## eukaryotic translation initiation factor 4 gamma 2, partial (XP_020938978.1), Sus scrofa

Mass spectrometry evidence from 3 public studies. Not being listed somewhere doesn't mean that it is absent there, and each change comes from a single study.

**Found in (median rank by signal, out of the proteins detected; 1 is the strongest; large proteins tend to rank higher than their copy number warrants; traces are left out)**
* muscle satellite cells  no. 1000 of 2700 (1 study)
* skeletal muscle (upper arm)  no. 1100 of 1600 (1 study)
* skeletal muscle  no. 1300 of 2100 (1 study)

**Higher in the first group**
* skeletal muscle of domestic pigs | DMD exon 52 deletion vs wild type, younger than 1 week | 1.8× (n=4)